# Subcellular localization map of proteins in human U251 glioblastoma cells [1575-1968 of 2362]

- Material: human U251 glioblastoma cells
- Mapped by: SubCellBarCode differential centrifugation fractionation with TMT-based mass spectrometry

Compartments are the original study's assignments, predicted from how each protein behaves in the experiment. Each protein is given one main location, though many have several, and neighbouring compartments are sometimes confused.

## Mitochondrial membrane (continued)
- C3orf33 – Protein C3orf33 — UniProt gives membrane and secreted
- CCDC127 – Coiled-coil domain-containing protein 127
- CCDC51 – Mitochondrial potassium channel
- CCDC90B – Coiled-coil domain-containing protein 90B, mitochondrial
- CCSAP – Centriole, cilia and spindle-associated protein — UniProt gives cytoplasm and cytoskeleton
- CEP128 – Centrosomal protein of 128 kDa — UniProt gives cytoplasm and cytoskeleton
- CEP57 – Centrosomal protein of 57 kDa — UniProt gives nucleus and cytoplasm
- CEP63 – Centrosomal protein of 63 kDa — UniProt gives cytoplasm and cytoskeleton
- CHCHD1 – Small ribosomal subunit protein mS37
- CHCHD3 – MICOS complex subunit MIC19
- CHCHD6 – MICOS complex subunit MIC25
- CHDH – Choline dehydrogenase, mitochondrial
- CISD1 – CDGSH iron-sulfur domain-containing protein 1
- CMC2 – COX assembly mitochondrial protein 2 homolog
- CNTROB – Centrobin — UniProt gives cytoplasm and cytoskeleton
- COA1 – Cytochrome c oxidase assembly factor 1 homolog
- COA3 – Cytochrome c oxidase assembly factor 3 homolog, mitochondrial
- COMTD1 – Catechol O-methyltransferase domain-containing protein 1 — UniProt gives membrane
- COX10 – Protoheme IX farnesyltransferase, mitochondrial
- COX11 – Cytochrome c oxidase assembly protein COX11, mitochondrial
- COX14 – Cytochrome c oxidase assembly protein COX14
- COX15 – Heme A synthase COX15
- COX20 – Cytochrome c oxidase assembly protein COX20, mitochondrial
- COX4I1 – Cytochrome c oxidase subunit 4 isoform 1, mitochondrial
- COX5A – Cytochrome c oxidase subunit 5A, mitochondrial
- COX5B – Cytochrome c oxidase subunit 5B, mitochondrial
- COX6B1 – Cytochrome c oxidase subunit 6B1
- COX6C – Cytochrome c oxidase subunit 6C
- COX7A2 – Cytochrome c oxidase subunit 7A2, mitochondrial
- COX7A2L – Cytochrome c oxidase subunit 7A2-like, mitochondrial
- COX7C – Cytochrome c oxidase subunit 7C, mitochondrial
- CYB5R1 – NADH-cytochrome b5 reductase 1 — UniProt gives membrane
- CYC1 – Cytochrome c1, heme protein, mitochondrial
- DHODH – Dihydroorotate dehydrogenase (quinone), mitochondrial
- DMD – Dystrophin — UniProt gives cell membrane and sarcolemma
- DNAJA3 – DnaJ homolog subfamily A member 3, mitochondrial
- DNAJC11 – DnaJ homolog subfamily C member 11
- DNAJC19 – Mitochondrial import inner membrane translocase subunit TIM14
- DNAJC30 – DnaJ homolog subfamily C member 30, mitochondrial
- DTNB – Dystrobrevin beta — UniProt gives cytoplasm and postsynaptic density
- ECSIT – Evolutionarily conserved signaling intermediate in Toll pathway, mitochondrial
- EFHD1 – EF-hand domain-containing protein D1
- ETFDH – Electron transfer flavoprotein-ubiquinone oxidoreductase, mitochondrial
- EXD2 – Exonuclease 3'-5' domain-containing protein 2
- EXOG – Nuclease EXOG, mitochondrial
- FAM162A – Protein FAM162A
- FAM210A – Protein FAM210A
- FBXL4 – F-box/LRR-repeat protein 4
- FIS1 – Mitochondrial fission 1 protein
- FOXRED1 – FAD-dependent oxidoreductase domain-containing protein 1
- FUNDC2 – FUN14 domain-containing protein 2
- GDAP1 – Ganglioside-induced differentiation-associated protein 1
- GHITM – Growth hormone-inducible transmembrane protein
- GK – Glycerol kinase
- GPAM – Glycerol-3-phosphate acyltransferase 1, mitochondrial
- GPD2 – Glycerol-3-phosphate dehydrogenase, mitochondrial
- GTPBP6 – Putative GTP-binding protein 6
- GTPBP8 – GTP-binding protein 8
- HADHA – Trifunctional enzyme subunit alpha, mitochondrial
- HADHB – Trifunctional enzyme subunit beta, mitochondrial
- HAX1 – HCLS1-associated protein X-1
- HCCS – Holocytochrome c-type synthase
- HIGD2A – HIG1 domain family member 2A, mitochondrial
- HSDL1 – Inactive hydroxysteroid dehydrogenase-like protein 1
- HYLS1 – Centriolar and ciliogenesis-associated protein HYLS1 — UniProt gives cytoplasm and cell projection
- IMMT – MICOS complex subunit MIC60
- KIAA1191 – Putative monooxygenase p33MONOX — UniProt gives cytoplasm
- LETM1 – Mitochondrial proton/calcium exchanger protein
- LETMD1 – LETM1 domain-containing protein 1
- MAVS – Mitochondrial antiviral-signaling protein
- MCU – Calcium uniporter protein, mitochondrial
- MCUR1 – Mitochondrial calcium uniporter regulator 1
- MFF – Mitochondrial fission factor
- MFN1 – Mitofusin-1
- MFN2 – Mitofusin-2
- MGST3 – Glutathione S-transferase 3, mitochondrial
- MICU1 – Calcium uptake protein 1, mitochondrial
- MICU2 – Calcium uptake protein 2, mitochondrial
- MKKS – Molecular chaperone MKKS — UniProt gives cytoplasm and cytoskeleton
- MLLT11 – Protein AF1q — UniProt gives nucleus and cytoplasm
- MPC1 – Mitochondrial pyruvate carrier 1
- MRS2 – Magnesium transporter MRS2 homolog, mitochondrial
- MT-CO1 – Cytochrome c oxidase subunit 1
- MT-CO2 – Cytochrome c oxidase subunit 2
- MT-CO3 – Cytochrome c oxidase subunit 3
- MT-ND2 – NADH-ubiquinone oxidoreductase chain 2
- MT-ND3 – NADH-ubiquinone oxidoreductase chain 3
- MTCH1 – Mitochondrial carrier homolog 1
- MTCH2 – Mitochondrial carrier homolog 2
- MTFR1 – Mitochondrial fission regulator 1
- MTFR1L – Mitochondrial fission regulator 1-like
- MTFR2 – Mitochondrial fission regulator 2
- MTX1 – Metaxin-1
- MTX2 – Metaxin-2
- MTX3 – Metaxin-3
- MUL1 – Mitochondrial ubiquitin ligase activator of NFKB 1
- MYO19 – Unconventional myosin-XIX
- NDUFA10 – NADH dehydrogenase [ubiquinone] 1 alpha subcomplex subunit 10, mitochondrial
- NDUFA11 – NADH dehydrogenase [ubiquinone] 1 alpha subcomplex subunit 11
- NDUFA12 – NADH dehydrogenase [ubiquinone] 1 alpha subcomplex subunit 12
- NDUFA13 – NADH dehydrogenase [ubiquinone] 1 alpha subcomplex subunit 13
- NDUFA2 – NADH dehydrogenase [ubiquinone] 1 alpha subcomplex subunit 2
- NDUFA3 – NADH dehydrogenase [ubiquinone] 1 alpha subcomplex subunit 3
- NDUFA4 – Cytochrome c oxidase subunit NDUFA4
- NDUFA5 – NADH dehydrogenase [ubiquinone] 1 alpha subcomplex subunit 5
- NDUFA6 – NADH dehydrogenase [ubiquinone] 1 alpha subcomplex subunit 6
- NDUFA8 – NADH dehydrogenase [ubiquinone] 1 alpha subcomplex subunit 8
- NDUFA9 – NADH dehydrogenase [ubiquinone] 1 alpha subcomplex subunit 9, mitochondrial
- NDUFAF1 – Complex I intermediate-associated protein 30, mitochondrial
- NDUFAF2 – NADH dehydrogenase [ubiquinone] 1 alpha subcomplex assembly factor 2
- NDUFAF3 – NADH dehydrogenase [ubiquinone] 1 alpha subcomplex assembly factor 3
- NDUFAF4 – NADH dehydrogenase [ubiquinone] 1 alpha subcomplex assembly factor 4
- NDUFAF6 – NADH dehydrogenase (ubiquinone) complex I, assembly factor 6
- NDUFB1 – NADH dehydrogenase [ubiquinone] 1 beta subcomplex subunit 1
- NDUFB10 – NADH dehydrogenase [ubiquinone] 1 beta subcomplex subunit 10
- NDUFB11 – NADH dehydrogenase [ubiquinone] 1 beta subcomplex subunit 11, mitochondrial
- NDUFB3 – NADH dehydrogenase [ubiquinone] 1 beta subcomplex subunit 3
- NDUFB4 – NADH dehydrogenase [ubiquinone] 1 beta subcomplex subunit 4
- NDUFB5 – NADH dehydrogenase [ubiquinone] 1 beta subcomplex subunit 5, mitochondrial
- NDUFB6 – NADH dehydrogenase [ubiquinone] 1 beta subcomplex subunit 6
- NDUFB7 – NADH dehydrogenase [ubiquinone] 1 beta subcomplex subunit 7
- NDUFB8 – NADH dehydrogenase [ubiquinone] 1 beta subcomplex subunit 8, mitochondrial
- NDUFB9 – NADH dehydrogenase [ubiquinone] 1 beta subcomplex subunit 9
- NDUFC1 – NADH dehydrogenase [ubiquinone] 1 subunit C1, mitochondrial
- NDUFC2 – NADH dehydrogenase [ubiquinone] 1 subunit C2
- NDUFS1 – NADH-ubiquinone oxidoreductase 75 kDa subunit, mitochondrial
- NDUFS2 – NADH dehydrogenase [ubiquinone] iron-sulfur protein 2, mitochondrial
- NDUFS3 – NADH dehydrogenase [ubiquinone] iron-sulfur protein 3, mitochondrial
- NDUFS4 – NADH dehydrogenase [ubiquinone] iron-sulfur protein 4, mitochondrial
- NDUFS5 – NADH dehydrogenase [ubiquinone] iron-sulfur protein 5
- NDUFS6 – NADH dehydrogenase [ubiquinone] iron-sulfur protein 6, mitochondrial
- NDUFS7 – NADH dehydrogenase [ubiquinone] iron-sulfur protein 7, mitochondrial
- NDUFS8 – NADH dehydrogenase [ubiquinone] iron-sulfur protein 8, mitochondrial
- NDUFV1 – NADH dehydrogenase [ubiquinone] flavoprotein 1, mitochondrial
- NDUFV2 – NADH dehydrogenase [ubiquinone] flavoprotein 2, mitochondrial
- NDUFV3 – NADH dehydrogenase [ubiquinone] flavoprotein 3, mitochondrial
- NLRX1 – NLR family member X1
- NNT – NAD(P) transhydrogenase, mitochondrial
- NOS1AP – Carboxyl-terminal PDZ ligand of neuronal nitric oxide synthase protein — UniProt gives cell projection and filopodium
- NT5C3A – Cytosolic 5'-nucleotidase 3A — UniProt gives cytoplasm and endoplasmic reticulum
- OCIAD1 – OCIA domain-containing protein 1 — UniProt gives endosome
- ODF2 – Outer dense fiber protein 2 — UniProt gives cytoplasm and cytoskeleton
- OMA1 – Metalloendopeptidase OMA1, mitochondrial
- OPA1 – Dynamin-like GTPase OPA1, mitochondrial
- OXA1L – Mitochondrial inner membrane protein OXA1L
- PDF – Peptide deformylase, mitochondrial
- PET117 – Protein PET117 homolog, mitochondrial
- PGAM5 – Serine/threonine-protein phosphatase PGAM5, mitochondrial
- PHB2 – Prohibitin-2
- PISD – Phosphatidylserine decarboxylase proenzyme, mitochondrial
- PLGRKT – Plasminogen receptor (KT) — UniProt gives cell membrane
- PLTP – Phospholipid transfer protein — UniProt gives secreted and nucleus
- PNKD – Probable thioesterase PNKD
- POC1B – POC1 centriolar protein homolog B — UniProt gives cytoplasm and cytoskeleton
- PPP1R9A – Neurabin-1 — UniProt gives cytoplasm and cytoskeleton
- PTPMT1 – Phosphatidylglycerophosphatase and protein-tyrosine phosphatase 1
- RDH13 – Retinol dehydrogenase 13
- RHOT1 – Mitochondrial Rho GTPase 1
- RHOT2 – Mitochondrial Rho GTPase 2
- RMDN3 – Regulator of microtubule dynamics protein 3
- RMND1 – Required for meiotic nuclear division protein 1 homolog
- ROMO1 – Reactive oxygen species modulator 1
- SAMM50 – Sorting and assembly machinery component 50 homolog
- SCO1 – Protein SCO1 homolog, mitochondrial
- SDHA – Succinate dehydrogenase [ubiquinone] flavoprotein subunit, mitochondrial
- SDHB – Succinate dehydrogenase [ubiquinone] iron-sulfur subunit, mitochondrial
- SERAC1 – Protein SERAC1
- SFXN1 – Sideroflexin-1
- SFXN2 – Sideroflexin-2
- SFXN3 – Sideroflexin-3
- SFXN4 – Sideroflexin-4
- SLC25A1 – Tricarboxylate transport protein, mitochondrial
- SLC25A10 – Mitochondrial dicarboxylate carrier
- SLC25A11 – Mitochondrial 2-oxoglutarate/malate carrier protein
- SLC25A12 – Electrogenic aspartate/glutamate antiporter SLC25A12, mitochondrial
- SLC25A13 – Electrogenic aspartate/glutamate antiporter SLC25A13, mitochondrial
- SLC25A14 – Brain mitochondrial carrier protein 1
- SLC25A15 – Mitochondrial ornithine transporter 1
- SLC25A19 – Mitochondrial thiamine pyrophosphate carrier
- SLC25A22 – Mitochondrial glutamate carrier 1
- SLC25A24 – Mitochondrial adenyl nucleotide antiporter SLC25A24
- SLC25A25 – Mitochondrial adenyl nucleotide antiporter SLC25A25
- SLC25A28 – Mitoferrin-2
- SLC25A29 – Mitochondrial basic amino acids transporter
- SLC25A3 – Solute carrier family 25 member 3
- SLC25A30 – Kidney mitochondrial carrier protein 1
- SLC25A35 – Solute carrier family 25 member 35
- SLC25A36 – Solute carrier family 25 member 36
- SLC25A40 – Mitochondrial glutathione transporter SLC25A40
- SLC25A42 – Mitochondrial coenzyme A transporter SLC25A42
- SLC25A44 – Solute carrier family 25 member 44
- SLC25A46 – Mitochondrial outer membrane protein SLC25A46
- SLC25A5 – ADP/ATP translocase 2
- SLC25A6 – ADP/ATP translocase 3
- SLC30A9 – Proton-coupled zinc antiporter SLC30A9, mitochondrial
- SMIM12 – Small integral membrane protein 12 — UniProt gives membrane
- SOD2 – Superoxide dismutase [Mn], mitochondrial
- SPG7 – Mitochondrial inner membrane m-AAA protease component paraplegin
- STOML2 – Stomatin-like protein 2, mitochondrial
- SURF1 – Surfeit locus protein 1
- TDRKH – Tudor and KH domain-containing protein
- TIMM10 – Mitochondrial import inner membrane translocase subunit Tim10
- TIMM17B – Mitochondrial import inner membrane translocase subunit Tim17-B
- TIMM21 – Mitochondrial import inner membrane translocase subunit Tim21
- TIMM22 – Mitochondrial import inner membrane translocase subunit Tim22
- TIMM44 – Mitochondrial import inner membrane translocase subunit TIM44
- TIMM50 – Mitochondrial import inner membrane translocase subunit TIM50
- TIMM9 – Mitochondrial import inner membrane translocase subunit Tim9
- TIMMDC1 – Complex I assembly factor TIMMDC1, mitochondrial
- TMEM11 – Transmembrane protein 11, mitochondrial
- TMEM126A – Transmembrane protein 126A
- TMEM126B – Complex I assembly factor TMEM126B, mitochondrial
- TMEM160 – Transmembrane protein 160
- TMEM177 – Transmembrane protein 177
- TMEM242 – Transmembrane protein 242
- TMEM65 – Transmembrane protein 65
- TMEM70 – Transmembrane protein 70, mitochondrial
- TOMM20 – Mitochondrial import receptor subunit TOM20 homolog
- TOMM22 – Mitochondrial import receptor subunit TOM22 homolog
- TOMM40 – Mitochondrial import receptor subunit TOM40 homolog
- TOMM40L – Mitochondrial import receptor subunit TOM40B
- TOMM5 – Mitochondrial import receptor subunit TOM5 homolog
- TRABD – TraB domain-containing protein
- TSPO – Translocator protein
- UQCC1 – Ubiquinol-cytochrome c reductase complex assembly factor 1
- UQCR10 – Cytochrome b-c1 complex subunit 9
- UQCRB – Cytochrome b-c1 complex subunit 7
- UQCRC1 – Cytochrome b-c1 complex subunit 1, mitochondrial
- UQCRC2 – Cytochrome b-c1 complex subunit 2, mitochondrial
- UQCRFS1 – Cytochrome b-c1 complex subunit Rieske, mitochondrial
- UQCRH – Cytochrome b-c1 complex subunit 6, mitochondrial
- UQCRQ – Cytochrome b-c1 complex subunit 8
- USP30 – Ubiquitin carboxyl-terminal hydrolase 30
- VDAC1 – Non-selective voltage-gated ion channel VDAC1
- VDAC2 – Non-selective voltage-gated ion channel VDAC2
- VDAC3 – Non-selective voltage-gated ion channel VDAC3
- YME1L1 – ATP-dependent zinc metalloprotease YME1L1

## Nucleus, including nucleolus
- AATF – Protein AATF
- ABT1 – Activator of basal transcription 1
- ADAR – Double-stranded RNA-specific adenosine deaminase
- AHCTF1 – Protein ELYS
- APOC3 – Apolipoprotein C-III — UniProt gives secreted
- ARID2 – AT-rich interactive domain-containing protein 2
- ASH1L – Histone-lysine N-methyltransferase ASH1L
- ATAD2 – ATPase family AAA domain-containing protein 2
- ATAD2B – ATPase family AAA domain-containing protein 2B
- ATAD5 – ATPase family AAA domain-containing protein 5
- ATF4 – Cyclic AMP-dependent transcription factor ATF-4
- BAZ1A – Bromodomain adjacent to zinc finger domain protein 1A
- BAZ1B – Tyrosine-protein kinase BAZ1B
- BAZ2A – Bromodomain adjacent to zinc finger domain protein 2A
- BCORL1 – BCL-6 corepressor-like protein 1
- BIRC5 – Baculoviral IAP repeat-containing protein 5
- BMS1 – Ribosome biogenesis protein BMS1 homolog
- BRD1 – Bromodomain-containing protein 1
- BRD7 – Bromodomain-containing protein 7
- BRIX1 – Ribosome biogenesis protein BRX1 homolog
- C14orf93 – Uncharacterized protein C14orf93 — UniProt gives secreted
- C18orf21 – UPF0711 protein C18orf21
- CBX8 – Chromobox protein homolog 8
- CCDC137 – Coiled-coil domain-containing protein 137
- CCDC59 – Thyroid transcription factor 1-associated protein 26
- CCDC71 – Coiled-coil domain-containing protein 71
- CCDC86 – Coiled-coil domain-containing protein 86
- CDC40 – Pre-mRNA-processing factor 17
- CDCA2 – Cell division cycle-associated protein 2
- CDCA7 – Cell division cycle-associated protein 7
- CDCA7L – Cell division cycle-associated 7-like protein
- CDCA8 – Borealin
- CEBPZ – CCAAT/enhancer-binding protein zeta
- CENPB – Major centromere autoantigen B
- CENPC – Centromere protein C
- CENPL – Centromere protein L
- CENPN – Centromere protein N
- CENPO – Centromere protein O
- CENPP – Centromere protein P
- CENPQ – Centromere protein Q
- CENPT – Centromere protein T
- CHD2 – Chromodomain-helicase-DNA-binding protein 2
- CHTOP – Chromatin target of PRMT1 protein
- CTDSPL2 – CTD small phosphatase-like protein 2
- DCAF13 – DDB1- and CUL4-associated factor 13
- DDX10 – Probable ATP-dependent RNA helicase DDX10
- DDX18 – ATP-dependent RNA helicase DDX18
- DDX21 – Nucleolar RNA helicase 2
- DDX24 – ATP-dependent RNA helicase DDX24
- DDX27 – Probable ATP-dependent RNA helicase DDX27
- DDX31 – ATP-dependent DNA helicase DDX31
- DDX50 – ATP-dependent RNA helicase DDX50
- DDX51 – ATP-dependent RNA helicase DDX51
- DDX52 – Probable ATP-dependent RNA helicase DDX52
- DDX54 – ATP-dependent RNA helicase DDX54
- DDX56 – Probable ATP-dependent RNA helicase DDX56
- DHX33 – ATP-dependent RNA helicase DHX33
- DNMT3B – DNA (cytosine-5)-methyltransferase 3B
- DNTTIP2 – Deoxynucleotidyltransferase terminal-interacting protein 2
- EBNA1BP2 – Probable rRNA-processing protein EBP2
- FBL – rRNA 2'-O-methyltransferase fibrillarin
- FCF1 – rRNA-processing protein FCF1 homolog
- FLYWCH1 – FLYWCH-type zinc finger-containing protein 1
- FSAF1 – 40S small subunit processome assembly factor 1
- FTSJ3 – pre-rRNA 2'-O-ribose RNA methyltransferase FTSJ3
- FYTTD1 – UAP56-interacting factor
- GAR1 – H/ACA ribonucleoprotein complex subunit 1
- GLE1 – mRNA export factor GLE1
- GMCL1 – Germ cell-less protein-like 1
- GNL3 – Guanine nucleotide-binding protein-like 3
- GRAMD1C – Protein Aster-C — UniProt gives endoplasmic reticulum and cell membrane
- GTPBP4 – GTP-binding protein 4
- HEATR1 – HEAT repeat-containing protein 1
- HMGN4 – High mobility group nucleosome-binding domain-containing protein 4
- HNRNPA2B1 – Heterogeneous nuclear ribonucleoproteins A2/B1
- HNRNPA3 – Heterogeneous nuclear ribonucleoprotein A3
- HNRNPC – Heterogeneous nuclear ribonucleoproteins C1/C2
- HNRNPDL – Heterogeneous nuclear ribonucleoprotein D-like
- HNRNPH3 – Heterogeneous nuclear ribonucleoprotein H3
- HNRNPL – Heterogeneous nuclear ribonucleoprotein L
- HNRNPR – Heterogeneous nuclear ribonucleoprotein R
- IKZF5 – Zinc finger protein Pegasus
- IMP3 – U3 small nucleolar ribonucleoprotein protein IMP3
- IMP4 – U3 small nucleolar ribonucleoprotein protein IMP4
- INCENP – Inner centromere protein
- ISG20L2 – Interferon-stimulated 20 kDa exonuclease-like 2
- ITGB3BP – Centromere protein R
- KAT6A – Histone acetyltransferase KAT6A
- KAT6B – Histone acetyltransferase KAT6B
- KMT2A – Histone-lysine N-methyltransferase 2A
- KRI1 – Protein KRI1 homolog
- KRR1 – KRR1 small subunit processome component homolog
- LAS1L – Ribosomal biogenesis protein LAS1L
- LEMD3 – Inner nuclear membrane protein Man1
- LLPH – Protein LLP homolog
- LMNB2 – Lamin-B2
- MAK16 – Protein MAK16 homolog
- MATR3 – Matrin-3
- MBD1 – Methyl-CpG-binding domain protein 1
- MCM3AP – Germinal-center associated nuclear protein
- MECP2 – Methyl-CpG-binding protein 2
- MEN1 – Menin
- MIS18BP1 – Mis18-binding protein 1
- MKI67 – Proliferation marker protein Ki-67
- MPHOSPH10 – U3 small nucleolar ribonucleoprotein protein MPP10
- MRTO4 – mRNA turnover protein 4 homolog
- MTF2 – Metal-response element-binding transcription factor 2
- MYBBP1A – Myb-binding protein 1A
- MYEF2 – Myelin expression factor 2
- NAT10 – RNA cytidine acetyltransferase
- NGDN – Neuroguidin
- NIFK – MKI67 FHA domain-interacting nucleolar phosphoprotein
- NIP7 – 60S ribosome subunit biogenesis protein NIP7 homolog
- NKRF – NF-kappa-B-repressing factor
- NOC2L – Nucleolar complex protein 2 homolog
- NOC3L – Nucleolar complex protein 3 homolog
- NOC4L – Nucleolar complex protein 4 homolog
- NOL10 – Nucleolar protein 10
- NOL11 – Nucleolar protein 11
- NOL6 – Nucleolar protein 6
- NOL7 – U3 small nucleolar RNA-associated protein NOL7
- NOL8 – Nucleolar protein 8
- NOL9 – Polynucleotide 5'-hydroxyl-kinase NOL9
- NOLC1 – Nucleolar and coiled-body phosphoprotein 1
- NOP14 – Nucleolar protein 14
- NOP2 – 28S rRNA (cytosine(4447)-C(5))-methyltransferase
- NOP56 – Nucleolar protein 56
- NOP58 – Nucleolar protein 58
- NPAT – Protein NPAT
- NSA2 – Ribosome biogenesis protein NSA2 homolog
- NSD1 – Histone-lysine N-methyltransferase, H3 lysine-36 specific
- NUP160 – Nuclear pore complex protein Nup160
- NUP205 – Nuclear pore complex protein Nup205
- NUP210 – Nuclear pore membrane glycoprotein 210
- NVL – Nuclear valosin-containing protein-like
- NXF1 – Nuclear RNA export factor 1
- NXT1 – NTF2-related export protein 1
- ORC1 – Origin recognition complex subunit 1
- PBRM1 – Protein polybromo-1
- PDCD11 – Protein RRP5 homolog
- PES1 – Pescadillo homolog
- PHF14 – PHD finger protein 14
- PHF2 – Lysine-specific demethylase PHF2
- PHIP – PH-interacting protein
- PINX1 – PIN2/TERF1-interacting telomerase inhibitor 1
- PNN – Pinin
- POLR1B – DNA-directed RNA polymerase I subunit RPA2
- POM121 – Nuclear envelope pore membrane protein POM 121
- POM121C – Nuclear envelope pore membrane protein POM 121C
- PRDM2 – PR domain zinc finger protein 2
- PWP1 – Periodic tryptophan protein 1 homolog
- PWP2 – Periodic tryptophan protein 2 homolog
- PWWP2A – PWWP domain-containing protein 2A
- RAI1 – Retinoic acid-induced protein 1
- RALY – RNA-binding protein Raly
- RBM19 – Probable RNA-binding protein 19
- RBM28 – RNA-binding protein 28